Schizosaccharomyces pombe rpn1 – 26S proteasome regulatory subunit rpn1

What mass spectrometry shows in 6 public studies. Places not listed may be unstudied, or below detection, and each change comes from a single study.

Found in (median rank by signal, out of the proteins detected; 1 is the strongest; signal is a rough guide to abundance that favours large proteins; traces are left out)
cultured cells: #350 of 1800 (4 studies, 150 to 440)

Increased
fission yeast p41-nmt1:slp1 cells grown in EMM; thiamine (6 h, slp1 repression) vs 0 h: 1.5x (n=4)
culture medium of Schizosaccharomyces pombe cells grown in defined synthetic medium for 12 h; phosphate starvation for 12 h vs phosphate-replete medium: 1.8x (n=3)

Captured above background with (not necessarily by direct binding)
anti-GFP pull-downs from Schizosaccharomyces pombe cells; Epe1-GFP pull-down vs untagged control: 2.1x (n=3)
anti-GFP pull-downs from Schizosaccharomyces pombe cells; Epe1ΔN150-GFP pull-down vs untagged control: 2.9x (n=3)